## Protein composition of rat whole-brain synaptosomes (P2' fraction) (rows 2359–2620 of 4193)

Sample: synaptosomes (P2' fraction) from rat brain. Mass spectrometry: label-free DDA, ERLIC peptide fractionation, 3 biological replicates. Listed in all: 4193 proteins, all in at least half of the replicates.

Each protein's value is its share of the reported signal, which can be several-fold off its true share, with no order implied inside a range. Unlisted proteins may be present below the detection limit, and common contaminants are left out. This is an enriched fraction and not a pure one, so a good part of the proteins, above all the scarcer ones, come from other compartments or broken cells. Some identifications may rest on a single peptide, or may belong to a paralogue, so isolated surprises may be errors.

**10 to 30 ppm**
Protein 2900026A02Rik (2900026A02Rik) [A0A0G2JZ88]; ATP-binding cassette, sub-family E (OABP), member 1 (Abce1) [D3ZD23]; Putative protein-lysine deacylase ABHD14B (Abhd14b) [Q6DGG1]; Short-chain specific acyl-CoA dehydrogenase, mitochondrial (Acads) [P15651]; Adenylosuccinate synthetase isozyme 2 (Adss) [D4AEP0]; 1-acyl-sn-glycerol-3-phosphate acyltransferase (Agpat1) [Q6MG85]; Aig1 protein (Aig1) [B2RZC0]; Protein Aimp1 (Aimp1) [Q4G079]; A kinase (PRKA) anchor protein 1, isoform CRA_b (Akap1) [D4A9M6]; Protein Amer2 (Amer2) [A0A0G2JWK6]; AMP deaminase 3 (Ampd3) [O09178]; Protein Ankrd63 (Ankrd63) [D3ZKY6].
Protein Ap3s2 (Ap3s2) [F1LVM4]; Adipocyte plasma membrane-associated protein (Apmap) [A0A0G2K6G2]; Brefeldin A-inhibited guanine nucleotide-exchange protein 1 (Arfgef1) [D4A631]; Rho GTPase-activating protein 39 (Arhgap39) [F1LR18]; Beta-arrestin-1 (Arrb1) [P29066]; Splicing regulator ARVCF (Arvcf) [B4F7F3]; Ubiquitin-like-conjugating enzyme ATG3 (Atg3) [Q6AZ50]; Protein Atl2 (Atl2) [F1LQ09]; Copper transport protein ATOX1 (Atox1) [Q9WUC4]; Barrier-to-autointegration factor (Banf1) [Q9R1T1]; BolA-like 1 (E. coli) (Predicted) (Bola1) [Q06C60]; Calcium/calmodulin-dependent protein kinase II inhibitor 1 (Camk2n1) [Q9JI15].
Calpain-5 (Capn5) [G3V7U6]; Cysteinyl-tRNA synthetase (Predicted), isoform CRA_b (Cars) [G3V9K0]; Protein Ccdc138 (Ccdc138) [D3ZGR6]; Protein Ccdc177 (Ccdc177) [D4A8V2]; PAT complex subunit CCDC47 (Ccdc47) [Q5U2X6]; CDC42 binding protein kinase gamma (DMPK-like) (Predicted) (Cdc42bpg) [D3Z837]; Protein Cdh11 (Cdh11) [F1MAH6]; Cyclin-dependent kinase 16 (Cdk16) [Q68G39]; Cyclin-dependent kinase-like 5 (Cdkl5) [D3ZG85]; Protein Cep170b (Cep170b) [D4A1G8]; Protein Cep76 (Cep76) [A0A0G2K779]; Protein Cep85l (Cep85l) [B1H279].
Centrin 2, isoform CRA_a (Cetn2) [G3V9W0]; Protein Chl1 (Chl1) [M0RC17]; Chromatin modifying protein 2A (Chmp2a) [B2RZB5]; Protein Chmp4bl1 (Chmp4bl1) [D4A9Z8]; Anamorsin (Ciapin1) [Q5XID1]; Protein Ckap5 (Ckap5) [F1M949]; Protein Clasp1 (Clasp1) [A0A0G2JTD7]; H(+)/Cl(-) exchange transporter 3 (Clcn3) [P51792]; C-type lectin domain family 2 member L (Clec2l) [Q0ZCA7]; Enthoprotin (Clint1) [Q6DGF2]; Protein Clip1 (Clip1) [F1MAH8]; Citramalyl-CoA lyase, mitochondrial (Clybl) [Q5I0K3].
Protein Cmc1 (Cmc1) [D3ZTN2]; Protein Cmtm4 (Cmtm4) [D4A110]; COMM domain containing 8 (Commd8) [B0K015]; Atypical kinase COQ8B, mitochondrial (Coq8b) [Q6AY19]; Carboxypeptidase M (Predicted) (Cpm) [D4A9Q5]; Copine-1 (Cpne1) [D4A1R8]; Carboxypeptidase Q (Cpq) [Q6IRK9]; Complement component receptor 1-like protein (Cr1l) [Q63135]; Protein disulfide isomerase Creld1 (Creld1) [Q4V7F2]; Cold shock domain-containing protein E1 (Csde1) [P18395]; Cul1 protein (Cul1) [B1WBY1]; Aspartate--tRNA ligase, cytoplasmic (Dars1) [P15178].
Aspartate--tRNA ligase, mitochondrial (Dars2) [Q3KRD0]; Protein Dbndd2 (Dbndd2) [Q331S7]; Protein Dctn5 (Dctn5) [G3V8C0]; Density-regulated protein (Denr) [D3ZU54]; Diacylglycerol kinase (Dgkz) [A0A0G2K707]; Dehydrogenase/reductase SDR family member 7B (Dhrs7b) [Q5RJY4]; ATP synthase subunit s, mitochondrial (Dmac2l) [Q5XIM4]; DnaJ homolog subfamily B member 11 (Dnajb11) [Q6TUG0]; 5-hydroxymethyl-dUMP N-hydrolase (Dnph1) [O35820]; Desmoplakin (Dsp) [F1LMV6]; Eukaryotic translation initiation factor 3 subunit A (Eif3a) [Q1JU68]; Eukaryotic translation initiation factor 3 subunit C (Eif3c) [B5DFC8].
Protein Eif4g2 (Eif4g2) [F1LN59]; Echinoderm microtubule-associated protein-like 1 (Eml1) [Q4V8C3]; Enolase-phosphatase E1 (Enoph1) [Q5PPH0]; Ectonucleotide pyrophosphatase/phosphodiesterase family member 5 (Enpp5) [P84039]; Glycerophosphocholine cholinephosphodiesterase ENPP6 (Enpp6) [B0BND0]; Bifunctional glutamate/proline--tRNA ligase (Eprs1) [Q6TXE9]; Erlin-2 (Erlin2) [B5DEH2]; Ena/VASP-like protein (Evl) [F1M8I7]; Protein Exoc6b (Exoc6b) [A0A0G2JYR1]; Fatty-acid amide hydrolase 1 (Faah) [P97612]; Protein Fam107a (Fam107a) [F1M8H7]; Farnesyl pyrophosphate synthase (Fdps) [Q7TPK0].
Adrenodoxin, mitochondrial (Fdx1) [G3V7L0]; Fibp protein (Fibp) [Q6P775]; Filamin-A-interacting protein 1 (Filip1) [F1LM79]; Gamma-aminobutyric acid receptor subunit alpha-4 (Gabra4) [P28471]; Gamma-aminobutyric acid receptor subunit gamma-1 (Gabrg1) [P23574]; Large ribosomal subunit protein mL64 (Gadd45gip1) [Q5XJW2]; Cyclin-G-associated kinase (Gak) [F1LMD9]; Glutamate--cysteine ligase catalytic subunit (Gclc) [P19468]; Protein Gla (Gla) [D3ZJF9]; Beta-galactosidase (Glb1) [D3ZUM4]; Glutaredoxin-2, mitochondrial (Glrx2) [Q6AXW1]; Glutaredoxin-3 (Glrx3) [Q9JLZ1].
GDP-mannose pyrophosphorylase B (Predicted), isoform CRA_a (Gmppb) [D4A746]; Guanine nucleotide-binding protein subunit gamma (Gng10) [Q3KRE3]; Guanine nucleotide-binding protein-like 1 (Gnl1) [A0A0G2K6Q5]; Protein Golga7b (Golga7b) [F1M362]; Golgi reassembly stacking protein 2 (Gorasp2) [Q68G33]; COP9 signalosome complex subunit 1 (Gps1) [P97834]; Alanine aminotransferase 1 (Gpt) [P25409]; Protein Grsf1 (Grsf1) [A0A0G2JTY6]; Germ cell-specific gene 1-like protein (Gsg1l) [D3ZK93]; Huntingtin (Htt) [G3V9P7]; Isopentenyl-diphosphate Delta-isomerase 1 (Idi1) [O35760]; Inositol polyphosphate-1-phosphatase (Inpp1) [Q5RJK6].
Phosphatidylinositol 4,5-bisphosphate 5-phosphatase A (Inpp5j) [Q9JMC1]; Interactor protein for cytohesin exchange factors 1 (Ipcef1) [Q80VL0]; Itfg1 protein (Itfg1) [Q5U355]; Inter-alpha-trypsin inhibitor heavy chain H3 (Itih3) [D3ZBS2]; Kazrin (Kazn) [Q5FWS6]; Protein Kbtbd11 (Kbtbd11) [D4A5J1]; Kinase D-interacting substrate of 220 kDa (Kidins220) [D4ABK9]; Importin subunit alpha-5 (Kpna1) [P83953]; Importin subunit alpha (Kpna3) [Q56R18]; Protein Ksr2 (Ksr2) [M0RBD3]; Ragulator complex protein LAMTOR3 (Lamtor3) [Q5U204]; Linker for activation of T-cells family member 1 (Lat) [O70601].
Leucine-rich repeat LGI family, member 3 (Predicted), isoform CRA_b (Lgi3) [D3ZN61]; LHFPL tetraspan subfamily member 4 protein (Lhfpl4) [Q7TSY2]; Protein LOC100910852 (LOC100910852) [D3ZRJ5]; Protein LOC100911130 (LOC100911130) [D4ACA5]; Parkinson disease 7 domain containing 1 (Predicted), isoform CRA_a (LOC100911365) [D3ZVI9]; Protein Grcc10 (LOC100911713) [D3ZMS0]; Protein LOC304239 (LOC304239) [A0A096MJZ5]; LRRGT00013 (Lpgat1l1) [Q6TXI6]; Alpha-2-macroglobulin receptor-associated protein (Lrpap1) [Q99068]; Leucine-rich repeat-containing protein 73 (Lrrc73) [Q587K4]; Protein Lrrc8b (Lrrc8b) [D4A758]; Complex III assembly factor LYRM7 (Lyrm7) [B4F7A1].
Protein Map3k5 (Map3k5) [D3ZW27]; Microtubule-associated serine/threonine-protein kinase 1 (Mast1) [Q810W7]; Protein Mast3 (Mast3) [D3ZL30]; Protein Med13 (Med13) [F1LXU0]; Myeloid leukemia factor 2 (Predicted), isoform CRA_a (Mlf2) [D3ZPN3]; Malonyl-CoA decarboxylase, mitochondrial (Mlycd) [Q920F5]; Protein Mmab (Mmab) [M0R959]; Mitochondrial ribosomal protein L11 (mrpl11) [A0A0G2JYU2]; 39S ribosomal protein L3, mitochondrial (Mrpl3) [G3V7P3]; Large ribosomal subunit protein mL38 (Mrpl38) [Q5PQN9]; Mitochondrial ribosomal protein L47 (Mrpl47) [Q3B8R7]; Large ribosomal subunit protein mL49 (Mrpl49) [Q7TP77].
Mitochondrial ribosomal protein 63 (Mrpl57) [B2RZD0]; Mitochondrial ribosomal protein S30 (Predicted), isoform CRA_a (Mrps30) [D4A833]; Mitochondrial ribosomal protein S33 (Predicted), isoform CRA_a (Mrps33) [Q0ZFS4]; Protein Mtss1l (Mtss1l) [D4A3S6]; Protein Nav1 (Nav1) [F1LYK3]; E3 ubiquitin-protein ligase NEDD4 (Nedd4) [A0A0G2K0B4]; Neuropilin and tolloid-like protein 2 (Neto2) [C6K2K4]; Glycylpeptide N-tetradecanoyltransferase (Nmt2) [F1M110]; Nitric oxide synthase (Nos1) [F1LQL1]; Protein Ntng2 (Ntng2) [A0A0G2K5J5]; NudC domain-containing protein 2 (Nudcd2) [Q5M823]; Diphosphoinositol polyphosphate phosphohydrolase 1 (Nudt3) [Q566C7].
Protein O-GlcNAcase (Oga) [Q8VIJ5]; Noelin-2 (Olfm2) [Q568Y7]; 5-oxoprolinase (Oplah) [P97608]; Oxysterol-binding protein (Osbp) [D4A9D8]; Oxidoreductase NAD-binding domain containing 1 (Predicted), isoform CRA_a (Oxnad1) [A0A0G2K466]; Proliferation-associated protein 2G4 (Pa2g4) [Q6AYD3]; Serine/threonine-protein kinase PAK 5 (Pak5) [D4A280]; Ethanolamine-phosphate cytidylyltransferase (Pcyt2) [O88637]; 3-phosphoinositide-dependent protein kinase 1 (Pdpk1) [O55173]; Prefoldin 1 (Predicted) (Pfdn1) [D3ZX38]; Prefoldin 5 (Predicted), isoform CRA_a (Pfdn5) [B5DFN4]; Phosphatidylserine decarboxylase proenzyme, mitochondrial (Pisd) [D3ZAW2].
Protein Plekhm2 (Plekhm2) [D4A932]; Phospholipid scramblase 3 (Plscr3) [Q6QBQ4]; Plexin B2 (Plxnb2) [D3ZQ57]; Phosphomannomutase (Pmm1) [Q5RK25]; Orexin (Ppox) [D3ZVN7]; Protein Ppp1r13b (Ppp1r13b) [A0A0G2KB61]; Protein Prdm16 (Prdm16) [M0RDL0]; Prolyl endopeptidase-like (Prepl) [D3ZZ32]; Protein Psmd8 (Psmd8) [F1LMQ3]; Phosphatidylinositol 3,4,5-trisphosphate 3-phosphatase and dual-specificity protein phosphatase PTEN (Pten) [O54857]; Protein-tyrosine kinase 2-beta (Ptk2b) [P70600]; Protein tyrosine phosphatase type IVA 2 (Ptp4a2) [Q6P9X4].
Rab3 GTPase-activating protein catalytic subunit (Rab3gap1) [F1LP59]; G protein-coupled receptor 21 (Predicted), isoform CRA_a (Rabgap1) [D3ZX42]; Geranylgeranyl transferase type-2 subunit beta (Rabggtb) [F1LSM6]; Protein Rdh13 (Rdh13) [D3ZFR9]; Protein RGD1304704 (RGD1304704) [F7EMB2]; Protein RGD1306215 (RGD1306215) [A0A0G2QC22]; Protein RGD1561636 (RGD1561636) [D4AD70]; Protein RGD1566265 (RGD1566265) [G3V6A6]; Protein RGD1566320 (RGD1566320) [D4ABV0]; Ras and Rab interactor 1 (Rin1) [P97680]; Protein Rmnd5a (Rmnd5a) [D3ZWU9]; Protein Rnf7 (Rnf7) [D3Z8P1].
Protein XRP2 (Rp2) [D3ZTJ0]; 60S ribosomal protein L24 (Rpl24) [A0A0H2UH99]; Small ribosomal subunit protein uS12 (Rps23) [P62268]; Ribosomal protein S6 kinase (Rps6ka1) [F1LXV0]; Small ribosomal subunit protein eS8 (Rps8) [P62243]; Protein Rrbp1 (Rrbp1) [F1M853]; Ryanodine receptor 2 (Ryr2) [B0LPN4]; Protein Sash1 (Sash1) [F1LU97]; Sodium channel regulatory subunit beta-3 (Scn3b) [Q9JK00]; Protein Scyl2 (Scyl2) [D4A1Y0]; Protein Sec24c (Sec24c) [A0A0G2JZF0]; Protein Sema4d (Sema4d) [D3ZYR4].
Protein Sema7a (Sema7a) [D3ZQP6]; Protein Sez6l2 (Sez6l2) [D4A6P1]; Small glutamine-rich tetratricopeptide repeat-containing protein beta (Sgtb) [Q80W98]; SH3 domain-containing kinase-binding protein 1 (Sh3kbp1) [Q925Q9]; Proline rich membrane protein (Shisa4) [A0MV40]; SID1 transmembrane family member 1 (Sidt1) [Q6Q3F5]; SUMO-interacting motif-containing protein 1 (Simc1) [F1LWT0]; Solute carrier family 15 member 2 (Slc15a2) [Q63424]; Proton myo-inositol cotransporter (Slc2a13) [Q921A2]; Protein Slc39a10 (Slc39a10) [D4A517]; Anion exchange protein (Slc4a3) [G3V8P8]; Anion exchange protein (Slc4a7) [F1M0J3].
Protein Slirp (Slirp) [D4A4W6]; Protein Smdt1 (Smdt1) [D4A7Y9]; Synaptosomal-associated protein 47 (Snap47) [Q6P6S0]; Protein Snx30 (Snx30) [D4A060]; Sorting nexin-5 (Snx5) [B1H267]; Sepiapterin reductase (Spr) [P18297]; Stromal interaction molecule 1 (Stim1) [P84903]; Synaptotagmin III, isoform CRA_a (Syt3) [A0A0G2JSR2]; Translational activator of cytochrome c oxidase 1 (Taco1) [B2RYT9]; Serine/threonine-protein kinase TAO1 (Taok1) [O88664]; Protein LOC102548415 (Tceal6) [M0RBL8]; Protein Tenm4 (Tenm4) [F1LZ38].
Mitochondrial import inner membrane translocase subunit Tim23 (Timm23) [O35093]; Protein Tjp2 (Tjp2) [Q3ZB99]; Transmembrane emp24 domain-containing protein 7 (Tmed7) [D3ZTX0]; Trimethyllysine dioxygenase, mitochondrial (Tmlhe) [Q91ZW6]; Protein Tnpo1 (Tnpo1) [F1LQP9]; Tubulin polymerization-promoting protein family member 3 (Tppp3) [Q5PPN5]; Protein Trappc6b (Trappc6b) [D3ZES2]; E3 ubiquitin-protein ligase TRIM9 (Trim9) [Q91ZY8]; TSC22 domain family protein 1 (Tsc22d1) [P62501]; Protein TSSC1 (Tssc1) [F1LNX7]; Ubiquitin-like modifier-activating enzyme 5 (Uba5) [Q5M7A4]; Huntingtin interacting protein 2 (Predicted), isoform CRA_a (Ube2k) [D3ZXS8].
Ubiquitin-conjugating enzyme E2 Z (Ube2z) [Q3B7D1]; Ubiquitin-like protein 4A (Ubl4a) [B2GV38]; Protein Ubr1 (Ubr1) [D3ZQC6]; Protein Ubxn6 (Ubxn6) [M0RAE4]; UDP-glucose:glycoprotein glucosyltransferase 1 (Uggt1) [Q9JLA3]; Ubiquitin carboxyl-terminal hydrolase 30 (Usp30) [A0A0G2K3K1]; Ubiquitin carboxyl-terminal hydrolase 7 (Usp7) [F1LM09]; Protein Vps13c (Vps13c) [D4A4K4]; Protein Vps13d (Vps13d) [A0A0G2JYD4]; Protein Vps16 (Vps16) [Q642A9]; Vacuolar protein sorting-associated protein 33B (Vps33b) [Q63616]; Protein Vps53 (Vps53) [B4F763].
Vesicle transport through interaction with t-SNAREs homolog 1A (Vti1a) [F1LT41]; Vesicle transport through interaction with t-SNAREs homolog 1B (Vti1b) [F1LNC4]; Protein Vwa8 (Vwa8) [A0A0G2K3W1]; Protein Wdfy3 (Wdfy3) [A0A0G2K9M4]; WD repeat domain phosphoinositide-interacting protein 2 (Wipi2) [Q6AY57]; Protein Wnk2 (Wnk2) [D3ZMJ7]; Xaa-Pro aminopeptidase 3 (Xpnpep3) [B5DEQ3]; Exportin-1 (Xpo1) [Q80U96]; Protein Xpo7 (Xpo7) [A0A0G2JWA3]; Palmitoyltransferase ZDHHC5 (Zdhhc5) [Q2THW7].